Title: Galphaq (G protein alpha q subunit), Drosophila melanogaster

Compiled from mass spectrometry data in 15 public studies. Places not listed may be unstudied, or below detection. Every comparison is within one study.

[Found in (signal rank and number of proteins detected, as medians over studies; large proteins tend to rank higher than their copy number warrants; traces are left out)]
head: no. 94 of 4600 (4 studies, 57 to 160)
prepupa: no. 490 of 6900 (1 study)
S2R+ cells: no. 1000 of 4200 (1 study)
larva: no. 1200 of 5100 (2 studies, 640 to 1700)
whole body: no. 1300 of 4300 (2 studies, 980 to 1700)
midgut: no. 1200 of 2400 (1 study)
male accessory gland: no. 910 of 1500 (1 study)
flight muscle: no. 1400 of 2200 (1 study)
testis: no. 2600 of 5700 (1 study)

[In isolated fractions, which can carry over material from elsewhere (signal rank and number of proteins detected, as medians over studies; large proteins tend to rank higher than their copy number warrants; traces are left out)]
brain, mitochondria: no. 410 of 2000 (1 study)
Kc167 cells, nucleus: no. 1000 of 3600 (1 study)

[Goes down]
dissected guts of adult female Drosophila melanogaster | P. entomophila infection (16 h) vs uninfected | 2.2-fold (n=5)